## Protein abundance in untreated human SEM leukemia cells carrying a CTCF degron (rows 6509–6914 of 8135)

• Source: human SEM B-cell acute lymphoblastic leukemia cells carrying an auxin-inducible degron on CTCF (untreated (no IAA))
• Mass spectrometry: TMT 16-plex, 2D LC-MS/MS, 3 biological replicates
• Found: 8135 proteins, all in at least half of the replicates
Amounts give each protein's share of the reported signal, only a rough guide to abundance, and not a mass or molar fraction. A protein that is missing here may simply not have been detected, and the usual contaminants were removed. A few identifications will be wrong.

symbol	amount (ppm)
B4GALT7	5.8
MTNAP1	5.8
ZNF226	5.8
RANGRF	5.8
LIMK2	5.8
UBE3C	5.8
GOLT1B	5.8
EXOC6B	5.8
BCL9	5.8
IFT140	5.8
EPS8	5.8
FAM204A	5.8
CDCA2_25316940_26aa	5.8
B4GALT5	5.8
OBSCN	5.8
ZNF486	5.8
ZNF197	5.8
FUNDC1	5.7
RASSF3	5.7
SLC12A6	5.7
AHNAK2	5.7
MITD1	5.7
ZNF765	5.7
CIB1	5.7
GGNBP2	5.7
TATDN2	5.7
ADAT3	5.7
CARMIL1	5.7
ZNF41	5.7
IRS2	5.7
ZNF878	5.7
TTC5	5.7
SLITRK4	5.7
CFAP45	5.7
CCDC61	5.7
PLA2G6	5.7
TRMT2B	5.7
TMC6	5.7
AGPAT4	5.7
PER1	5.7
EEF1AKMT4	5.7
DPP8	5.7
TP53BP2	5.7
ZBTB7A	5.7
PLEKHM2	5.7
ADSS1	5.7
INPP5A	5.7
WHR1	5.7
RAD1	5.7
FAM53B	5.7
SLC2A6	5.7
SYNM	5.7
CTNND2	5.7
HPS5	5.7
USP6NL	5.7
LOC392652	5.7
B4DF39	5.6
UBR3	5.6
SLC25A20	5.6
DKFZp779J0967	5.6
PLBD2	5.6
TMTC4	5.6
CARD10	5.6
CLEC14A	5.6
MAGI1	5.6
GNPDA2	5.6
PAK3	5.6
FECH	5.6
TEDC2	5.6
RPUSD1	5.6
ZNF131	5.6
WDSUB1	5.6
CLN5	5.6
DCUN1D4	5.6
AGFG2	5.6
DKFZp451A177	5.6
DNAH10	5.6
INO80E_30008166_66aa	5.6
ZNF251	5.6
NLRP1	5.5
POLR1C	5.5
ESCO1	5.5
SEC11C	5.5
NKAPD1	5.5
CPNE2	5.5
APPL2	5.5
CDC6	5.5
TCAF2	5.5
SEC24A	5.5
Q6ZSP8	5.5
DCLRE1C	5.5
CNTLN	5.5
ALMS1	5.5
AZI2	5.5
SFI1	5.5
ZNF518B	5.5
ZNF99	5.5
ZNF148	5.5
ZNF45	5.5
ZIK1	5.5
ANKRD26	5.5
GKAP1	5.5
GAS7	5.5
CDKN2A	5.5
ETAA1	5.5
ABCA13	5.5
PSMB9	5.5
CCZ1	5.5
CWF19L1	5.5
HIVEP3	5.5
CYLD	5.5
GTPBP2	5.5
ZNF20	5.4
ACSS2	5.4
KDM4A	5.4
NAPB	5.4
ZKSCAN1	5.4
SOX4	5.4
PPM1D	5.4
ERO1B	5.4
DGKA	5.4
PPP1R16B	5.4
E2F2	5.4
DNAJC14	5.3
ZNF275	5.3
C12orf60	5.3
BAIAP2L2	5.3
FASTKD3	5.3
NEIL3	5.3
CXCR4	5.3
ERF	5.3
MYO9A	5.3
ETS2	5.3
KLHL36	5.3
DONSON	5.3
PHC1	5.3
ARSB	5.3
PLS1	5.3
ZNF639	5.3
EVPL	5.3
AP5Z1	5.3
A0A1U9X7M5	5.3
PRELID1	5.3
HLCS	5.3
PACC1	5.3
GALNT3	5.3
ADPGK	5.2
ZNF551_58193531_37aa	5.2
HEMK2	5.2
RALGAPB	5.2
ARHGAP12	5.2
NRROS	5.2
ELK4	5.2
SLC12A5	5.2
SERINC3	5.2
GSTCD	5.2
CUX2	5.2
SRF	5.2
FANCE	5.2
MBIP	5.2
KLF13	5.2
FUT4	5.2
KIAA1958	5.2
ASL	5.2
SURF2	5.2
ZBTB17	5.2
ZNF721	5.2
ZMIZ2	5.2
PKD2	5.1
ECM1	5.1
SIAH2	5.1
CCDC18	5.1
PCGF5	5.1
MSANTD7	5.1
ECE1	5.1
LRATD2	5.1
RFWD3	5.1
ARID5A	5.1
ADAM15	5.1
BLNK	5.1
SCARF1	5.1
CHST10	5.1
ZRANB3	5.1
DCAF12	5.1
SNRK	5.1
ZNF836	5.1
FOXRED2	5.1
BMPR2	5.1
CLPX_65477540_12aa	5.1
HLX	5.1
ZNF397	5.1
MBOAT1	5.1
CMPK2	5.1
SPIRE1	5.1
HMCN2	5.1
ZNF618	5.1
MED18	5.1
SCNM1	5.1
ZSCAN29	5.1
KLHL15	5.1
GLTP	5
LMTK2	5
TAMM41	5
BAZ2B	5
CCHCR1	5
KLHL12	5
IFT88	5
ZFP36L2	5
ZC3H6	5
ASB6	5
THUMPD2	5
FBXO4	5
ZNF107	5
ZNF445	5
NDUFS4	5
MIB2	5
ATXN7L2	5
ZNF8	5
CCNYL1	5
PLXNA1	5
DLG5	5
CENATAC	5
ZNF286A	5
KIF24	5
IFT70B	4.9
IST1_71929440_37aa	4.9
ZNF7	4.9
KDM4C	4.9
SH3BP5L	4.9
ZNF511	4.9
SPRTN	4.9
SNRPF	4.9
FOXO1	4.9
CELSR2	4.9
ZNF286B	4.9
IDUA	4.9
GPBP1	4.9
FOXO3B	4.9
MPHOSPH9	4.9
ZNF600	4.9
SP1	4.9
ARB2A	4.9
CIC	4.9
DTWD1	4.9
TANK	4.9
SPAG17	4.9
FARP2	4.9
CAMKMT	4.9
WDR24	4.9
OAS1	4.9
SIK3	4.9
NEO1	4.8
EVC	4.8
NPHP3	4.8
B7Z8U3	4.8
ZNF200	4.8
RPAP2	4.8
ZNF581	4.8
ST18	4.8
NME6	4.8
POFUT1	4.8
RASSF7	4.8
IRAK2	4.8
PRDM10	4.8
CAPN15	4.8
FMN1	4.8
FAM193B	4.8
IKZF5_124768238_19aa	4.8
BRWD3	4.8
PABIR2	4.8
MBTPS1	4.8
GFI1	4.8
RAB22A_56885032_67aa	4.8
NAV2	4.8
BIRC2	4.8
NBPF5P	4.8
MIOS	4.8
FIG4	4.8
TANC1	4.8
GJC1	4.7
DPP7	4.7
GIMAP1	4.7
UBE2H	4.7
COL6A3	4.7
FHIP1B	4.7
PEX5	4.7
HACE1	4.7
SNAPC5	4.7
RPTOR	4.7
ANKRD12	4.7
CCDC9B	4.7
ZSCAN21	4.7
GDPGP1	4.7
WT1	4.7
SEC14L1	4.7
ERMP1	4.7
PLXND1	4.7
RALGAPA2	4.7
WWC1	4.7
ZNF506	4.7
RXRA	4.7
JRKL	4.7
ZNF391	4.7
POLQ	4.7
TRANK1	4.7
KBTBD11	4.7
SOWAHD	4.7
CD99L2	4.7
SLC30A9	4.7
TEDC1	4.7
Q6ZND7	4.7
POLM	4.7
HERC6	4.7
IL10RB	4.6
AVL9	4.6
AP1AR	4.6
ALKBH4	4.6
ZNF404	4.6
FZR1	4.6
COQ8A	4.6
MRFAP1L2	4.6
ATP11A	4.6
GGCX	4.6
FIS1	4.6
DTNA	4.6
SETD5	4.6
CECR2	4.6
INO80E_30008166_67aa	4.6
BRPF3	4.6
PDZD2	4.6
CYTH3	4.6
CNTROB	4.6
CARD9	4.6
uc010ghq.1	4.6
MAGEH1	4.6
B4DKT8	4.5
ATG4C	4.5
U31	4.5
TMEM186	4.5
ANP32E	4.5
AGGF1	4.5
POLR2I	4.5
IRAK1	4.5
TRMT10A	4.5
FKBP4	4.5
C2CD3	4.5
ZNF462	4.5
RNF6	4.5
DENND10	4.5
HPS1	4.5
SAV1	4.5
TSC22D1	4.5
IPO13	4.5
DENND5A	4.5
MEX3D	4.5
UGT8	4.5
OTUD5	4.5
TRAPPC1	4.5
IFT74	4.5
ARHGAP32	4.5
ZNF410	4.5
SIK2	4.5
NEK3	4.5
EVI5	4.5
RAZ1	4.5
ADISSP	4.5
EIF2AK3	4.5
B4E0D5	4.5
USP42	4.5
THEMIS2	4.5
PARP8	4.5
WASF3	4.5
ERAL1	4.4
LRRC45	4.4
RNF146	4.4
P2RY11	4.4
TESK2	4.4
NAGPA	4.4
LIPT2	4.4
DNAJC25	4.4
STX10	4.4
ZNF142	4.4
OGFRL1	4.4
ANKRD13D	4.4
KIAA0913	4.4
ZNF608	4.4
B3GALT6	4.4
GCNT1	4.4
PFDN5	4.4
SIMC1	4.4
BCAS3	4.4
SIRT6	4.4
TRAF4	4.4
MAPKBP1	4.4
PSRC1	4.4
TBC1D10A	4.4
SGPP1	4.4
DCBLD2	4.4
GOSR2	4.4
SNAPC2	4.4
CSGALNACT1	4.4
ZKSCAN4	4.4
B3KUH3	4.4
B4GALT4	4.4
COPS8	4.4
DEPDC1B	4.3